== Bos taurus SFXN4 Sideroflexin-4 ==

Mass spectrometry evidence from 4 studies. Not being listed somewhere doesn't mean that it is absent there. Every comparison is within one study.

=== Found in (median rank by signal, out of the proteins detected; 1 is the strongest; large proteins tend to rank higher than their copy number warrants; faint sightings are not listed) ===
* embryo — rank 490 of 1700 (1 study)
* 4-6 cell embryo — rank 580 of 1600 (1 study)
* 8-12 cell embryo — rank 580 of 1600 (1 study)
* blastocyst — rank 1200 of 2200 (2 studies, 1200 to 1300)

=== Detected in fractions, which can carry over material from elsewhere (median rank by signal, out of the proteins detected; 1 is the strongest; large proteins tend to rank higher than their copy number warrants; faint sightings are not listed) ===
* heart, mitochondria — rank 640 of 3500 (1 study)